Title: Rattus norvegicus Rad51ap1 (RAD51-associated protein 1) [A1A5P3]

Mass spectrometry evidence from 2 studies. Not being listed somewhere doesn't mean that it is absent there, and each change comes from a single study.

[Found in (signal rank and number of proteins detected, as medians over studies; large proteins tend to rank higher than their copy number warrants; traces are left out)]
  heart primordium: rank 3200 of 7200 (1 study)
  primitive heart tube: rank 4400 of 7100 (1 study)

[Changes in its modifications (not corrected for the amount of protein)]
  S19 and/or S23 phosphorylation (A1A5P3): hyperosmotic stress vs untreated [differentiated rat L6 myotubes]: 2.9-fold lower (n=3)